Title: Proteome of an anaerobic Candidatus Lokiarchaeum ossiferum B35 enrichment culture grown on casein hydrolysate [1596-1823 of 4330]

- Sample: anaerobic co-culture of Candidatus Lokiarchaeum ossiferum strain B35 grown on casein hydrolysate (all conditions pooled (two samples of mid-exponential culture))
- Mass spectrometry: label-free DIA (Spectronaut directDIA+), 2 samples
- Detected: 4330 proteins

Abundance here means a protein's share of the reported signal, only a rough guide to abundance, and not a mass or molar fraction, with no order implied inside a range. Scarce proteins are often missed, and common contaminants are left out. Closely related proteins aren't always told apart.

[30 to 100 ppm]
symbol	protein_name
BGHNGLKD00767	hypothetical protein
BGHNGLKD00872	Holo-[acyl-carrier-protein] synthase
BGHNGLKD02057	hypothetical protein
BGHNGLKD02513	Transcriptional regulatory protein OmpR
DGCBBPAI00065	Acetolactate synthase large subunit
DGCBBPAI00139	Cytochrome c biogenesis protein CcsA
DGCBBPAI00266	hypothetical protein
DGCBBPAI00309	Lipid A export ATP-binding/permease protein MsbA
DGCBBPAI00310	hypothetical protein
DGCBBPAI00311	hypothetical protein
DGCBBPAI00362	Phosphate-binding protein PstS 1
DGCBBPAI00397	Methylglyoxal synthase
DGCBBPAI00507	Bifunctional oligoribonuclease and PAP phosphatase NrnA
DGCBBPAI00556	Methionine aminopeptidase
DGCBBPAI00582	hypothetical protein
DGCBBPAI00614	Ribonuclease R
DGCBBPAI00641	Shikimate dehydrogenase (NADP(+))
DGCBBPAI00642	Nitrogen regulatory protein P-II
DGCBBPAI00657	Arabinose 5-phosphate isomerase KdsD
DGCBBPAI00684	hypothetical protein
DGCBBPAI00697	Ribosomal RNA small subunit methyltransferase F
DGCBBPAI00703	Vitamin B12 import ATP-binding protein BtuD
DGCBBPAI00707	putative protein YqgN
DGCBBPAI00741	Peptide chain release factor 3
DGCBBPAI00755	Biopolymer transport protein ExbD
DGCBBPAI00804	3-deoxy-manno-octulosonate cytidylyltransferase
DGCBBPAI00822	2-oxoglutarate oxidoreductase subunit KorB
DGCBBPAI00900	N-acetylmuramic acid 6-phosphate phosphatase
DGCBBPAI00911	hypothetical protein
DGCBBPAI00980	Flagellum site-determining protein YlxH
DGCBBPAI00986	tRNA uridine 5-carboxymethylaminomethyl modification enzyme MnmG
DGCBBPAI01007	Magnesium transporter MgtE
DGCBBPAI01043	Phosphoglucomutase
DGCBBPAI01062	hypothetical protein
DGCBBPAI01150	2-oxoglutarate oxidoreductase subunit KorA
DGCBBPAI01162	HTH-type transcriptional regulator IscR
DGCBBPAI01172	putative iron-sulfur-binding oxidoreductase FadF
DGCBBPAI01274	hypothetical protein
DGCBBPAI01325	Protein translocase subunit SecY
DGCBBPAI01369	Putative formate dehydrogenase
DGCBBPAI01419	Endonuclease III
DGCBBPAI01535	Chemotaxis protein PomA
DGCBBPAI01546	Phosphoglucosamine mutase
DGCBBPAI01560	Ribonuclease R
DGCBBPAI01581	UDP-N-acetylmuramate--L-alanine ligase
DGCBBPAI01586	UDP-N-acetylmuramoyl-tripeptide--D-alanyl-D-alanine ligase
DGCBBPAI01713	Formate dehydrogenase subunit alpha
DGCBBPAI01752	hypothetical protein
DGCBBPAI01766	hypothetical protein
DGCBBPAI01772	hypothetical protein
DGCBBPAI01805	Glucose-1-phosphate thymidylyltransferase 1
DGCBBPAI01818	Flagellar motor switch protein FliM
DGCBBPAI01832	hypothetical protein
DGCBBPAI01888	hypothetical protein
DGCBBPAI01895	Arsenate reductase
DGCBBPAI02020	hypothetical protein
DGCBBPAI02028	hypothetical protein
DGCBBPAI02038	Lipoprotein-releasing system ATP-binding protein LolD
DGCBBPAI02092	hypothetical protein
DGCBBPAI02096	NAD kinase
DGCBBPAI02152	Ribulose-phosphate 3-epimerase
DGCBBPAI02167	Ion-translocating oxidoreductase complex subunit B
DGCBBPAI02178	L-Lysine--8-amino-7-oxononanoate transaminase
DGCBBPAI02186	Diaminopimelate decarboxylase
DGCBBPAI02189	Fe(2+) transporter FeoB
DGCBBPAI02212	Fumarate reductase cytochrome b subunit
DGCBBPAI02258	Transcriptional regulatory protein ZraR
DGCBBPAI02273	2',3'-cyclic-nucleotide 2'-phosphodiesterase
DGCBBPAI02402	Phosphoglycerate transport regulatory protein PgtC
DGCBBPAI02432	Trans-4-hydroxy-L-proline dehydratase
DGCBBPAI02494	Penicillin-binding protein 1A
DGCBBPAI02519	hypothetical protein
DGCBBPAI02583	Ribosomal RNA large subunit methyltransferase L
DGCBBPAI02585	tRNA (guanosine(18)-2'-O)-methyltransferase
DGCBBPAI02636	hypothetical protein
DGCBBPAI02666	3-methyl-2-oxobutanoate hydroxymethyltransferase
DGCBBPAI02669	hypothetical protein
DGCBBPAI02686	hypothetical protein
DGCBBPAI02707	Copper-exporting P-type ATPase
DGCBBPAI02758	DNA polymerase I, thermostable
DGCBBPAI02774	hypothetical protein
DGCBBPAI02802	Transcriptional regulatory protein OmpR
DGCBBPAI02817	Bifunctional chorismate mutase/prephenate dehydratase
DGCBBPAI02845	Periplasmic
DGCBBPAI02919	hypothetical protein
DGCBBPAI02946	hypothetical protein
DGCBBPAI02959	Glucose-6-phosphate isomerase
DGCBBPAI03046	Branched-chain-amino-acid aminotransferase
DGCBBPAI03069	TPR repeat-containing protein YrrB
DGCBBPAI03079	5,10-methylenetetrahydrofolate reductase
DGCBBPAI03101	Protein YhgF
DGCBBPAI03162	hypothetical protein
DGCBBPAI03166	hypothetical protein
DGCBBPAI03172	UvrABC system protein A
DGCBBPAI03276	hypothetical protein
GNAMCCOK00057	hypothetical protein
GNAMCCOK00065	Beta-galactosidase
GNAMCCOK00100	hypothetical protein
GNAMCCOK00122	hypothetical protein
GNAMCCOK00134	N(1)-aminopropylagmatine ureohydrolase
GNAMCCOK00348	hypothetical protein
GNAMCCOK00487	hypothetical protein
GNAMCCOK00498	hypothetical protein
GNAMCCOK00507	hypothetical protein
GNAMCCOK00557	Trehalose/maltose-binding protein MalE
GNAMCCOK00610	ORC1-type DNA replication protein
GNAMCCOK00721	hypothetical protein
GNAMCCOK00736	hypothetical protein
GNAMCCOK00774	hypothetical protein
GNAMCCOK00838	hypothetical protein
GNAMCCOK00853	hypothetical protein
GNAMCCOK00901	hypothetical protein
GNAMCCOK00974	hypothetical protein
GNAMCCOK00986	Protein-glutamate methylesterase/protein-glutamine glutaminase
GNAMCCOK00988	hypothetical protein
GNAMCCOK00991	Chemotaxis protein CheY
GNAMCCOK01175	Translation initiation factor 6
GNAMCCOK01232	Protease HtpX
GNAMCCOK01307	Histidine--tRNA ligase
GNAMCCOK01435	hypothetical protein
GNAMCCOK01451	Inosine-5'-monophosphate dehydrogenase
GNAMCCOK01476	hypothetical protein
GNAMCCOK01507	2-iminobutanoate/2-iminopropanoate deaminase
GNAMCCOK01511	hypothetical protein
GNAMCCOK01649	hypothetical protein
GNAMCCOK01650	hypothetical protein
GNAMCCOK01702	Cysteine desulfurase IscS 2
GNAMCCOK01723	putative protein
GNAMCCOK01731	hypothetical protein
GNAMCCOK01736	hypothetical protein
GNAMCCOK01742	hypothetical protein
GNAMCCOK01765	hypothetical protein
GNAMCCOK01784	hypothetical protein
GNAMCCOK01903	2-isopropylmalate synthase
GNAMCCOK01913	hypothetical protein
GNAMCCOK01934	hypothetical protein
GNAMCCOK02077	Pyruvoyl-dependent arginine decarboxylase
GNAMCCOK02078	putative deoxyhypusine synthase
GNAMCCOK02087	Transcription factor E
GNAMCCOK02089	hypothetical protein
GNAMCCOK02156	DNA-directed RNA polymerase subunit H
GNAMCCOK02175	hypothetical protein
GNAMCCOK02228	Glutamyl-tRNA(Gln) amidotransferase subunit E
GNAMCCOK02269	Fibrillarin-like rRNA/tRNA 2'-O-methyltransferase
GNAMCCOK02277	hypothetical protein
GNAMCCOK02321	hypothetical protein
GNAMCCOK02333	DNA mismatch repair protein MutS
GNAMCCOK02381	DNA mismatch repair protein MutL
GNAMCCOK02469	hypothetical protein
GNAMCCOK02479	hypothetical protein
GNAMCCOK02480	hypothetical protein
GNAMCCOK02587	hypothetical protein
GNAMCCOK02589	hypothetical protein
GNAMCCOK02627	hypothetical protein
GNAMCCOK02651	Proteasome-activating nucleotidase
GNAMCCOK02673	hypothetical protein
GNAMCCOK02701	hypothetical protein
GNAMCCOK02738	30S ribosomal protein S17e
GNAMCCOK02753	hypothetical protein
GNAMCCOK02761	hypothetical protein
GNAMCCOK02765	hypothetical protein
GNAMCCOK02774	hypothetical protein
GNAMCCOK02786	Trehalose/maltose import ATP-binding protein MalK
GNAMCCOK02787	Vitamin B12 import ATP-binding protein BtuD
GNAMCCOK02822	hypothetical protein
GNAMCCOK02857	50S ribosomal protein L15e
GNAMCCOK02925	hypothetical protein
GNAMCCOK02935	hypothetical protein
GNAMCCOK02945	hypothetical protein
GNAMCCOK02990	hypothetical protein
GNAMCCOK03013	hypothetical protein
GNAMCCOK03073	hypothetical protein
GNAMCCOK03173	hypothetical protein
GNAMCCOK03210	hypothetical protein
GNAMCCOK03277	hypothetical protein
GNAMCCOK03280	hypothetical protein
GNAMCCOK03298	hypothetical protein
GNAMCCOK03327	Glycerol kinase
GNAMCCOK03358	hypothetical protein
GNAMCCOK03385	Anaerobic glycerol-3-phosphate dehydrogenase subunit B
GNAMCCOK03395	Elongation factor Tu
GNAMCCOK03428	hypothetical protein
GNAMCCOK03474	DNA-binding protein HMt-2
GNAMCCOK03530	Cysteine--tRNA ligase
GNAMCCOK03598	hypothetical protein
GNAMCCOK03613	hypothetical protein
GNAMCCOK03621	Inorganic pyrophosphatase
GNAMCCOK03624	Protease HtpX
GNAMCCOK03651	hypothetical protein
GNAMCCOK03823	hypothetical protein
GNAMCCOK03887	hypothetical protein
GNAMCCOK03905	Putative methylthioribose-1-phosphate isomerase
GNAMCCOK03963	hypothetical protein
GNAMCCOK03978	NH(3)-dependent NAD(+) synthetase
GNAMCCOK04006	hypothetical protein
GNAMCCOK04035	hypothetical protein
GNAMCCOK04063	Bifunctional protein GlmU
GNAMCCOK04065	hypothetical protein
GNAMCCOK04173	V-type proton ATPase subunit E
GNAMCCOK04204	hypothetical protein
GNAMCCOK04239	Isopentenyl-diphosphate delta-isomerase
GNAMCCOK04262	hypothetical protein
GNAMCCOK04293	hypothetical protein
GNAMCCOK04352	GDP-mannose 4,6-dehydratase
GNAMCCOK04356	hypothetical protein
GNAMCCOK04369	hypothetical protein
GNAMCCOK04373	UDP-N-acetylglucosamine 2-epimerase
GNAMCCOK04375	hypothetical protein
GNAMCCOK04391	putative ABC transporter ATP-binding protein
GNAMCCOK04431	hypothetical protein
GNAMCCOK04434	hypothetical protein
GNAMCCOK04466	hypothetical protein
GNAMCCOK04487	hypothetical protein
GNAMCCOK04501	hypothetical protein
GNAMCCOK04520	hypothetical protein
GNAMCCOK04589	hypothetical protein
GNAMCCOK04687	hypothetical protein
GNAMCCOK04720	putative ABC transporter ATP-binding protein
GNAMCCOK04730	hypothetical protein
GNAMCCOK04732	hypothetical protein
GNAMCCOK04759	NADPH dehydrogenase
GNAMCCOK04764	2-methoxy-6-polyprenyl-1,4-benzoquinol methylase, mitochondrial
GNAMCCOK04809	Regulator of RpoS
GNAMCCOK04854	hypothetical protein
GNAMCCOK04908	Adenosylcobinamide-phosphate guanylyltransferase
GNAMCCOK04914	Vitamin B12 import ATP-binding protein BtuD
GNAMCCOK05091	hypothetical protein
GNAMCCOK05123	hypothetical protein